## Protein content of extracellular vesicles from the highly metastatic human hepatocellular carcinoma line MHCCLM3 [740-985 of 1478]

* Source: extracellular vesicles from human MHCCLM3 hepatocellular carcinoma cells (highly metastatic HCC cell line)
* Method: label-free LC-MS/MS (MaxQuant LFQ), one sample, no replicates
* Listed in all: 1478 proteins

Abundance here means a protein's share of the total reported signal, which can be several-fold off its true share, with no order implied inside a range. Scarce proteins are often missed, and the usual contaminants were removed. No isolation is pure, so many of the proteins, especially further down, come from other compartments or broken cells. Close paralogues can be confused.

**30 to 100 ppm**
* AASDHPPT
* ABHD10
* ABHD14B
* ACAT1
* ACO2
* ACTR1B
* ADAR
* AHSA1
* AIMP1
* AKR7A3
* ALDOC
* ANP32E
* ANXA11
* APLP2
* ARF4
* ARF5
* ARHGAP17
* ASPH
* ASS1
* ATG7
* ATP1B1
* ATP2B1
* ATP6AP2
* B4DS79 – cDNA FLJ56828, highly similar to Adapter-relatedprotein complex 1 beta-1 subunit
* BABAM2
* BCAT2
* BHMT
* BROX
* BZW1
* CA12
* CAMK2D
* CAPZB
* CARM1
* CBX5
* CCAR1
* CCAR2
* CD63
* CDH17
* CDK1
* CEP55
* CLPP
* CLSTN1
* CNP
* CNTN1
* COLEC10
* COPS7B
* COPS8
* CPSF1
* CSNK2B
* CSRP1
* CTBP2
* CUL4A
* CUTC
* CYFIP1
* DBR1
* DCTD
* DDX5
* DNAJB1
* DNAJC13
* DNAJC7
* DNPH1
* DPYSL3
* ECHS1
* EEF1E1
* EIF5
* EML2
* ENTPD5
* ERP44
* ETFA
* EXOSC2
* EXOSC5
* EXT1
* EXT2
* FAM120A
* FAP
* FEN1
* FLII
* FLOT2
* FUCA2
* GAMT
* GART
* GFUS
* GGPS1
* GLB1
* GMDS
* GMPPA
* GNAS
* GPRC5C
* GSTA3
* GSTM3
* GSTO1
* HAT1
* HCFC1
* HGS
* HIP1R
* HNRNPUL2
* HPGD
* HSD17B4
* HSPG2
* ICAM1
* IDH1
* ILK
* IMPDH2
* IST1
* ITGA3
* KDM1A
* KLC1
* KRT20
* KYAT3
* LACTB2
* LAMC1
* LIMS1
* LMCD1
* LOXL2
* LSM2
* MAN1A1
* MDK
* ME1
* ME2
* METAP2
* MSTO1
* MTA2
* MYL12A/MYL12B
* MYO6
* NAA50
* NCKAP1
* NIP7
* NLE1
* NOP58
* NRAS/HRAS
* NRP1
* NRP2
* NSF
* NT5C2
* NUDT21
* NUDT5
* OAS3
* OGA
* OSBP
* P3H1
* PAAF1
* PAFAH1B3
* PCDH18
* PCDHGC3
* PDIA6
* PEBP1
* PFAS
* PGAM5
* PLRG1
* PNPO
* POLR2A
* PON2
* POR
* POSTN
* PPM1B
* PPM1F
* PPP6C
* PRKACA/PRKACB
* PRPF4
* PRPSAP1
* PRSS23
* PSMA1
* PSMA2
* PSMA3
* PSMA4
* PSMA5
* PSMA7
* PSMB4
* PSMB6
* PSMD4
* PTBP1
* PTK2
* PYCR3
* QSOX1
* RAB1B
* RAB21
* RAB8A
* RABGGTA
* RABL6
* RAE1
* RALA
* RANBP1
* RBX1
* RPE
* RPL15
* RPL19
* RPL28
* RPL3
* RPL6
* RPL7
* RPS23
* RPS26/RPS26P11
* RPS27/RPS27L
* RPS7
* RPS9
* RRBP1
* RTN4
* S100A3
* SAR1A
* SCFD1
* SCIN
* SEC16A
* SEC23IP
* SEC24C
* SEC24D
* SEPTIN10
* SERPINE1
* SF3B1
* SLC2A1
* SLC38A2
* SLC44A1
* SMPD1
* SNU13
* SNX2
* SNX6
* SPARC
* SRP72
* SRSF3
* SRSF7
* ST3GAL1
* STIP1
* STXBP2
* TATDN1
* TBCD
* TEP1
* TFG
* THBS1
* TK1
* TNPO3
* TRIM28
* TRMT11
* TRMT6
* TRNT1
* TSKU
* TSPAN14
* TWF2
* UBE2N/UBE2NL
* UBE2Z
* UPF1
* UXS1
* VBP1
* VPS37B
* VTA1
* WDFY1
* WNK1
* YA61